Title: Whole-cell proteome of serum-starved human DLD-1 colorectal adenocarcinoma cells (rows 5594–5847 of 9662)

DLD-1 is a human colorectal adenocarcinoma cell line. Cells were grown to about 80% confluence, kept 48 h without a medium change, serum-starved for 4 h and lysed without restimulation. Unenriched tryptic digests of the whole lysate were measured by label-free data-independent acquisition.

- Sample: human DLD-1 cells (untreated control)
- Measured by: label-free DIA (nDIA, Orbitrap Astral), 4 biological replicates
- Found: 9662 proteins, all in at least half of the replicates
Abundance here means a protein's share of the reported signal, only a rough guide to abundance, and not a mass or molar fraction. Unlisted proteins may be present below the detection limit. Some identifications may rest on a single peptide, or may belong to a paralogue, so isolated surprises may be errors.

5594. Tumor necrosis factor alpha-induced protein 2 (TNFAIP2) | 13 ppm
5595. Centrosomal protein of 192 kDa (CEP192) | 13 ppm
5596. Actin-related protein 8 (ACTR8) | 13 ppm
5597. WW domain-binding protein 4 (WBP4) | 13 ppm
5598. Transforming growth factor-beta-induced protein ig-h3 (TGFBI) | 13 ppm
5599. E3 ubiquitin-protein ligase XIAP (XIAP) | 13 ppm
5600. Cell division cycle 7-related protein kinase (CDC7) | 13 ppm
5601. Rapamycin-insensitive companion of mTOR (RICTOR) | 13 ppm
5602. Casein kinase I isoform gamma-3 (CSNK1G3) | 13 ppm
5603. Ras GTPase-activating protein 2 (RASA2) | 13 ppm
5604. GEM-interacting protein (GMIP) | 13 ppm
5605. Interleukin-1 receptor-associated kinase 1 (IRAK1) | 13 ppm
5606. F-box only protein 38 (FBXO38) | 13 ppm
5607. Polyprenol dehydrogenase (DHRSX) | 13 ppm
5608. Catechol O-methyltransferase domain-containing protein 1 (COMTD1) | 13 ppm
5609. Cytochrome c oxidase assembly protein COX11, mitochondrial (COX11) | 13 ppm
5610. Autophagy-related protein 13 (ATG13) | 13 ppm
5611. Ribosome quality control complex subunit TCF25 (TCF25) | 13 ppm
5612. Gasdermin-A (GSDMA) | 13 ppm
5613. Transcription factor SOX-9 (SOX9) | 13 ppm
5614. Aftiphilin (AFTPH) | 13 ppm
5615. Serine incorporator 1 (SERINC1) | 13 ppm
5616. Arginyl-tRNA--protein transferase 1 (ATE1) | 13 ppm
5617. DNA repair protein XRCC3 (XRCC3) | 13 ppm
5618. Cell cycle control protein 50B (TMEM30B) | 13 ppm
5619. Serine/threonine-protein kinase greatwall (MASTL) | 13 ppm
5620. Origin recognition complex subunit 1 (ORC1) | 13 ppm
5621. FYVE and coiled-coil domain-containing protein 1 (FYCO1) | 13 ppm
5622. NF-kappa-B inhibitor-interacting Ras-like protein 2 (NKIRAS2) | 13 ppm
5623. GPI ethanolamine phosphate transferase 3, catalytic subunit (PIGO) | 13 ppm
5624. Protein zer-1 homolog (ZER1) | 13 ppm
5625. Phosphatidylinositol 4-kinase beta (PI4KB) | 13 ppm
5626. RNA binding motif protein, X-linked-like-1 (RBMXL1) | 13 ppm
5627. Phospholipase D1 (PLD1) | 13 ppm
5628. BTB/POZ domain-containing adapter for CUL3-mediated RhoA degradation protein 3 (KCTD10) | 13 ppm
5629. Anaphase-promoting complex subunit 10 (ANAPC10) | 13 ppm
5630. Solute carrier family 2, facilitated glucose transporter member 3 (SLC2A3) | 13 ppm
5631. Choline/ethanolamine transporter FLVCR1 (FLVCR1) | 13 ppm
5632. Fructose-1,6-bisphosphatase 1 (FBP1) | 13 ppm
5633. Intercellular adhesion molecule 2 (ICAM2) | 13 ppm
5634. Solute carrier family 35 member B1 (SLC35B1) | 13 ppm
5635. D-2-hydroxyglutarate dehydrogenase, mitochondrial (D2HGDH) | 13 ppm
5636. Serine/threonine-protein kinase ULK3 (ULK3) | 13 ppm
5637. Bcl-2-like protein 15 (BCL2L15) | 13 ppm
5638. Activating molecule in BECN1-regulated autophagy protein 1 (AMBRA1) | 13 ppm
5639. Glucose-fructose oxidoreductase domain-containing protein 2 (GFOD2) | 13 ppm
5640. Protein FAM8A1 (FAM8A1) | 13 ppm
5641. E3 ubiquitin-protein ligase SHPRH (SHPRH) | 12 ppm
5642. Phospholipid-transporting ATPase IC (ATP8B1) | 12 ppm
5643. UPF0449 protein C19orf25 (C19orf25) | 12 ppm
5644. Myelin basic protein (MBP) | 12 ppm
5645. Retinoic acid-induced protein 1 (RAI1) | 12 ppm
5646. Succinate dehydrogenase [ubiquinone] cytochrome b small subunit, mitochondrial (SDHD) | 12 ppm
5647. NF-kappa-B-activating protein (NKAP) | 12 ppm
5648. Tenascin (TNC) | 12 ppm
5649. Inhibitor of Bruton tyrosine kinase (IBTK) | 12 ppm
5650. RecQ-mediated genome instability protein 2 (RMI2) | 12 ppm
5651. Cell cycle checkpoint protein RAD1 (RAD1) | 12 ppm
5652. Golgi-associated kinase 1B (GASK1B) | 12 ppm
5653. Creatine kinase U-type, mitochondrial (CKMT1A) | 12 ppm
5654. Rap guanine nucleotide exchange factor 2 (RAPGEF2) | 12 ppm
5655. Myocyte-specific enhancer factor 2A (MEF2A) | 12 ppm
5656. NHL repeat-containing protein 3 (NHLRC3) | 12 ppm
5657. NFX1-type zinc finger-containing protein 1 (ZNFX1) | 12 ppm
5658. Lysine-specific demethylase 3A (KDM3A) | 12 ppm
5659. RNA/RNP complex-1-interacting phosphatase (DUSP11) | 12 ppm
5660. Ankyrin repeat domain-containing protein SOWAHC (SOWAHC) | 12 ppm
5661. GrpE protein homolog 2, mitochondrial (GRPEL2) | 12 ppm
5662. Syntaxin-18 (STX18) | 12 ppm
5663. Unconventional myosin-XIX (MYO19) | 12 ppm
5664. Centrosomal protein of 44 kDa (CEP44) | 12 ppm
5665. Transmembrane protein 131 (TMEM131) | 12 ppm
5666. CREB-regulated transcription coactivator 1 (CRTC1) | 12 ppm
5667. Patatin-like phospholipase domain-containing protein 2 (PNPLA2) | 12 ppm
5668. Serine/threonine-protein kinase D3 (PRKD3) | 12 ppm
5669. E3 ubiquitin-protein ligase PPP1R11 (PPP1R11) | 12 ppm
5670. FLYWCH-type zinc finger-containing protein 1 (FLYWCH1) | 12 ppm
5671. Translation initiation factor IF-3, mitochondrial (MTIF3) | 12 ppm
5672. F-box/LRR-repeat protein 8 (FBXL8) | 12 ppm
5673. Zinc transporter 6 (SLC30A6) | 12 ppm
5674. Serine/threonine-protein kinase TAO2 (TAOK2) | 12 ppm
5675. Speckle targeted PIP5K1A-regulated poly(A) polymerase (TUT1) | 12 ppm
5676. NAD-dependent protein deacylase sirtuin-5, mitochondrial (SIRT5) | 12 ppm
5677. Protein TANC1 (TANC1) | 12 ppm
5678. Metal transporter CNNM4 (CNNM4) | 12 ppm
5679. Small ribosomal subunit protein bS21m (MRPS21) | 12 ppm
5680. CXXC-type zinc finger protein 1 (CXXC1) | 12 ppm
5681. ADP-ribosylation factor-like protein 6-interacting protein 1 (ARL6IP1) | 12 ppm
5682. BCAS3 microtubule associated cell migration factor (BCAS3) | 12 ppm
5683. ATP-binding cassette sub-family C member 5 (ABCC5) | 12 ppm
5684. N-alpha-acetyltransferase 16, NatA auxiliary subunit (NAA16) | 12 ppm
5685. Interferon regulatory factor 2 (IRF2) | 12 ppm
5686. Protein-tyrosine kinase 2-beta (PTK2B) | 12 ppm
5687. Growth factor receptor-bound protein 10 (GRB10) | 12 ppm
5688. Monoglyceride lipase (MGLL) | 12 ppm
5689. Kelch-like protein 11 (KLHL11) | 12 ppm
5690. RNA-binding protein 6 (RBM6) | 12 ppm
5691. Protein TASOR 2 (TASOR2) | 12 ppm
5692. TBC1 domain family member 22A (TBC1D22A) | 12 ppm
5693. ETS homologous factor (EHF) | 12 ppm
5694. Microtubule nucleation factor SSNA1 (SSNA1) | 12 ppm
5695. Tyrosine-protein kinase JAK2 (JAK2) | 12 ppm
5696. Molybdenum cofactor sulfurase (MOCOS) | 12 ppm
5697. Volume-regulated anion channel subunit LRRC8A (LRRC8A) | 12 ppm
5698. Sorting nexin-18 (SNX18) | 12 ppm
5699. Trinucleotide repeat-containing gene 6B protein (TNRC6B) | 12 ppm
5700. BRCA2-interacting transcriptional repressor EMSY (EMSY) | 12 ppm
5701. EEF1A lysine methyltransferase 4 (EEF1AKMT4) | 12 ppm
5702. Rab GTPase-activating protein 1-like (RABGAP1L) | 12 ppm
5703. Pantothenate kinase 3 (PANK3) | 12 ppm
5704. Innate immunity activator protein (INAVA) | 12 ppm
5705. Interferon regulatory factor 6 (IRF6) | 12 ppm
5706. UbiA prenyltransferase domain-containing protein 1 (UBIAD1) | 12 ppm
5707. TBC1 domain family member 2B (TBC1D2B) | 12 ppm
5708. Origin recognition complex subunit 6 (ORC6) | 12 ppm
5709. Ceramide synthase 5 (CERS5) | 12 ppm
5710. Peptidyl-prolyl cis-trans isomerase FKBP14 (FKBP14) | 12 ppm
5711. RNA guanine-N7 methyltransferase-activating subunit-like protein (RAMACL) | 12 ppm
5712. DNA topoisomerase 2-binding protein 1 (TOPBP1) | 12 ppm
5713. RAD51-associated protein 1 (RAD51AP1) | 12 ppm
5714. Golgi-associated plant pathogenesis-related protein 1 (GLIPR2) | 12 ppm
5715. Uncharacterized protein KIAA1671 (KIAA1671) | 12 ppm
5716. Inositol-trisphosphate 3-kinase C (ITPKC) | 12 ppm
5717. Polycomb group protein ASXL1 (ASXL1) | 12 ppm
5718. UDP-glucuronic acid decarboxylase 1 (UXS1) | 12 ppm
5719. Maestro heat-like repeat-containing protein family member 1 (MROH1) | 12 ppm
5720. Protein FAM118B (FAM118B) | 12 ppm
5721. Growth/differentiation factor 9 (GDF9) | 12 ppm
5722. UL16-binding protein 2 (ULBP2) | 12 ppm
5723. Oxidoreductase NAD-binding domain-containing protein 1 (OXNAD1) | 12 ppm
5724. Bcl-2 homologous antagonist/killer (BAK1) | 12 ppm
5725. Probable ATP-dependent RNA helicase DHX35 (DHX35) | 12 ppm
5726. UPF0538 protein C2orf76 (C2orf76) | 12 ppm
5727. GATOR1 complex protein NPRL3 (NPRL3) | 12 ppm
5728. Male-specific lethal 1 homolog (MSL1) | 12 ppm
5729. Sphingomyelin phosphodiesterase (SMPD1) | 12 ppm
5730. Transcription elongation factor, mitochondrial (TEFM) | 12 ppm
5731. Methyl-CpG-binding domain protein 1 (MBD1) | 12 ppm
5732. Protein argonaute-3 (AGO3) | 12 ppm
5733. Zinc finger protein 140 (ZNF140) | 12 ppm
5734. Solute carrier family 66 member 3 (SLC66A3) | 12 ppm
5735. 12S rRNA N(4)-cytidine methyltransferase METTL15 (METTL15) | 12 ppm
5736. Microtubule-associated serine/threonine-protein kinase 2 (MAST2) | 12 ppm
5737. Deoxynucleotidyltransferase terminal-interacting protein 1 (DNTTIP1) | 12 ppm
5738. Cyclic AMP-dependent transcription factor ATF-7 (ATF7) | 12 ppm
5739. MICOS complex subunit MIC25 (CHCHD6) | 12 ppm
5740. Uncharacterized protein KIAA0930 (KIAA0930) | 12 ppm
5741. OTU domain-containing protein 1 (OTUD1) | 12 ppm
5742. Inhibitor of growth protein 3 (ING3) | 12 ppm
5743. UPF0711 protein C18orf21 (C18orf21) | 12 ppm
5744. Rho guanine nucleotide exchange factor 10-like protein (ARHGEF10L) | 12 ppm
5745. BTB/POZ domain-containing protein KCTD5 (KCTD5) | 12 ppm
5746. Protein FRA10AC1 (FRA10AC1) | 12 ppm
5747. Ubiquitin-conjugating enzyme E2 J1 (UBE2J1) | 12 ppm
5748. Eukaryotic translation initiation factor 5A-2 (EIF5A2) | 12 ppm
5749. Ankyrin repeat domain-containing protein 27 (ANKRD27) | 12 ppm
5750. Zinc finger protein 804B (ZNF804B) | 12 ppm
5751. FERM domain-containing protein 8 (FRMD8) | 12 ppm
5752. Triacylglycerol hydrolase DDHD2 (DDHD2) | 12 ppm
5753. Epimerase family protein SDR39U1 (SDR39U1) | 12 ppm
5754. Peroxisomal ATPase PEX6 (PEX6) | 12 ppm
5755. Sp110 nuclear body protein (SP110) | 12 ppm
5756. Rab11 family-interacting protein 4 (RAB11FIP4) | 12 ppm
5757. Centrosomal protein of 55 kDa (CEP55) | 12 ppm
5758. GPI ethanolamine phosphate transferase 2, catalytic subunit (PIGG) | 12 ppm
5759. E3 ubiquitin-protein ligase TRIM15 (TRIM15) | 12 ppm
5760. Centrosomal protein of 76 kDa (CEP76) | 12 ppm
5761. Peregrin (BRPF1) | 12 ppm
5762. Mitochondrial mRNA pseudouridine synthase RPUSD3 (RPUSD3) | 12 ppm
5763. Solute carrier family 35 member F6 (SLC35F6) | 12 ppm
5764. Mediator of RNA polymerase II transcription subunit 18 (MED18) | 12 ppm
5765. Poly [ADP-ribose] polymerase 2 (PARP2) | 12 ppm
5766. Fas apoptotic inhibitory molecule 1 (FAIM) | 12 ppm
5767. Caspase-4 (CASP4) | 12 ppm
5768. NADPH-dependent 3-demethoxyubiquinone 3-hydroxylase, mitochondrial (COQ7) | 12 ppm
5769. Ubiquitin-conjugating enzyme E2 Q2 (UBE2Q2) | 12 ppm
5770. Iron-sulfur cluster assembly 1 homolog, mitochondrial (ISCA1) | 12 ppm
5771. Mothers against decapentaplegic homolog 5 (SMAD5) | 12 ppm
5772. Axin-2 (AXIN2) | 12 ppm
5773. Bisphosphoglycerate mutase (BPGM) | 12 ppm
5774. Pre-mRNA-splicing factor 18 (PRPF18) | 12 ppm
5775. Tudor domain-containing protein 3 (TDRD3) | 12 ppm
5776. Interferon alpha-inducible protein 27-like protein 2 (IFI27L2) | 12 ppm
5777. Receptor-type tyrosine-protein phosphatase gamma (PTPRG) | 12 ppm
5778. AMP deaminase 3 (AMPD3) | 12 ppm
5779. E3 ubiquitin-protein ligase UHRF2 (UHRF2) | 12 ppm
5780. NADH dehydrogenase [ubiquinone] flavoprotein 3, mitochondrial (NDUFV3) | 12 ppm
5781. Protein FAM32A (FAM32A) | 12 ppm
5782. Cytochrome b-c1 complex subunit 10 (UQCR11) | 12 ppm
5783. Fatty acyl-CoA reductase 2 (FAR2) | 12 ppm
5784. Serine/threonine-protein kinase 4 (STK4) | 12 ppm
5785. Solute carrier family 12 member 9 (SLC12A9) | 12 ppm
5786. Epithelial splicing regulatory protein 1 (ESRP1) | 12 ppm
5787. Immunoglobulin superfamily member 8 (IGSF8) | 12 ppm
5788. Cyclin-dependent kinase 17 (CDK17) | 12 ppm
5789. E2F-associated phosphoprotein (EAPP) | 12 ppm
5790. Ras-related protein Rab-19 (RAB19) | 12 ppm
5791. Atypical kinase COQ8B, mitochondrial (COQ8B) | 12 ppm
5792. Leukocyte receptor cluster member 1 (LENG1) | 12 ppm
5793. Katanin p80 WD40 repeat-containing subunit B1 (KATNB1) | 12 ppm
5794. NADH dehydrogenase [ubiquinone] 1 beta subcomplex subunit 7 (NDUFB7) | 12 ppm
5795. DNA topoisomerase 3-alpha (TOP3A) | 12 ppm
5796. NF-kappa-B inhibitor alpha (NFKBIA) | 12 ppm
5797. Tetratricopeptide repeat protein 5 (TTC5) | 12 ppm
5798. Inositol 1,4,5-trisphosphate receptor-interacting protein (ITPRIP) | 12 ppm
5799. Inositol monophosphatase 2 (IMPA2) | 12 ppm
5800. Endoribonuclease YbeY (YBEY) | 12 ppm
5801. Spindle and centriole-associated protein 1 (SPICE1) | 12 ppm
5802. Overexpressed in colon carcinoma 1 protein (OCC1) | 12 ppm
5803. Bis(monoacylglycero)phosphate synthase CLN5 (CLN5) | 12 ppm
5804. RNA-binding motif protein, X-linked 2 (RBMX2) | 12 ppm
5805. Interferon-induced helicase C domain-containing protein 1 (IFIH1) | 12 ppm
5806. Cap-specific mRNA (nucleoside-2'-O-)-methyltransferase 2 (CMTR2) | 12 ppm
5807. Zinc finger protein 768 (ZNF768) | 12 ppm
5808. Coiled-coil domain-containing protein 186 (CCDC186) | 12 ppm
5809. Golgin subfamily A member 1 (GOLGA1) | 12 ppm
5810. Ubiquitin carboxyl-terminal hydrolase 40 (USP40) | 12 ppm
5811. EF-hand calcium-binding domain-containing protein 14 (EFCAB14) | 12 ppm
5812. FHF complex subunit HOOK-interacting protein 1B (FHIP1B) | 12 ppm
5813. Zinc finger FYVE domain-containing protein 9 (ZFYVE9) | 12 ppm
5814. MIF4G domain-containing protein (MIF4GD) | 12 ppm
5815. Vesicle-associated membrane protein 2 (VAMP2) | 12 ppm
5816. Krueppel-like factor 16 (KLF16) | 12 ppm
5817. Centrosomal protein of 135 kDa (CEP135) | 12 ppm
5818. Pogo transposable element with KRAB domain (POGK) | 12 ppm
5819. Interferon-induced protein with tetratricopeptide repeats 3 (IFIT3) | 12 ppm
5820. Caveolin-2 (CAV2) | 12 ppm
5821. S-phase kinase-associated protein 2 (SKP2) | 12 ppm
5822. PR domain zinc finger protein 10 (PRDM10) | 12 ppm
5823. Mediator of RNA polymerase II transcription subunit 6 (MED6) | 12 ppm
5824. BRCA1-associated RING domain protein 1 (BARD1) | 12 ppm
5825. Discoidin, CUB and LCCL domain-containing protein 2 (DCBLD2) | 12 ppm
5826. Transcription factor MafF (MAFF) | 12 ppm
5827. Autophagy-related protein 2 homolog A (ATG2A) | 12 ppm
5828. Ubiquitin carboxyl-terminal hydrolase 32 (USP32) | 12 ppm
5829. TP53-regulated inhibitor of apoptosis 1 (TRIAP1) | 12 ppm
5830. Nuclear receptor coactivator 4 (NCOA4) | 12 ppm
5831. AP-3 complex subunit mu-2 (AP3M2) | 12 ppm
5832. Mpv17-like protein 2 (MPV17L2) | 11 ppm
5833. Mitogen-activated protein kinase kinase kinase kinase 2 (MAP4K2) | 11 ppm
5834. Actin-related protein 6 (ACTR6) | 11 ppm
5835. Zinc finger protein 318 (ZNF318) | 11 ppm
5836. Transcription initiation factor TFIID subunit 6 (TAF6) | 11 ppm
5837. DNA excision repair protein ERCC-5 (ERCC5) | 11 ppm
5838. Glycosyltransferase 8 domain-containing protein 1 (GLT8D1) | 11 ppm
5839. Anaphase-promoting complex subunit 15 (ANAPC15) | 11 ppm
5840. Ras-related protein Rab-3A (RAB3A) | 11 ppm
5841. AP-5 complex subunit zeta-1 (AP5Z1) | 11 ppm
5842. Zinc finger CCCH domain-containing protein 8 (ZC3H8) | 11 ppm
5843. E3 ubiquitin-protein ligase RNF181 (RNF181) | 11 ppm
5844. UL16-binding protein 3 (ULBP3) | 11 ppm
5845. Progesterone-induced-blocking factor 1 (PIBF1) | 11 ppm
5846. Protection of telomeres protein 1 (POT1) | 11 ppm
5847. Tubulin-specific chaperone cofactor E-like protein (TBCEL) | 11 ppm